Eukaryotic translation initiation factor 3 subunit D (EIF3D), Gallus gallus

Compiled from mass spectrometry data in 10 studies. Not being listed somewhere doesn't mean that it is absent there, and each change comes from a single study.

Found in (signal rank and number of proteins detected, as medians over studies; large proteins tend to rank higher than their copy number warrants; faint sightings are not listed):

midbrain | no. 160 of 5800 (1 study)
DT40 cells | no. 470 of 5100 (2 studies, 290 to 640)
bursa of Fabricius (Gallus gallus with Reticuloendotheliosis virus) | no. 580 of 5600 (1 study)
chondrogenic micromass culture | no. 610 of 5900 (1 study)
skeletal muscle | no. 470 of 1000 (1 study)
embryonic fibroblasts | no. 820 of 2300 (1 study)
liver | no. 990 of 3300 (2 studies, 460 to 1500)
brain | no. 1500 of 6300 (1 study)

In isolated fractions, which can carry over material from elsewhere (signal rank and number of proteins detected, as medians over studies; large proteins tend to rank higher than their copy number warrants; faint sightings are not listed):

DT40 cells, chromatin | no. 780 of 4200 (1 study)

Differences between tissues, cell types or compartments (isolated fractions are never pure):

migrasomes (trypsin) vs cell body — Gallus gallus embryo cells — 1.3× lower (n=2)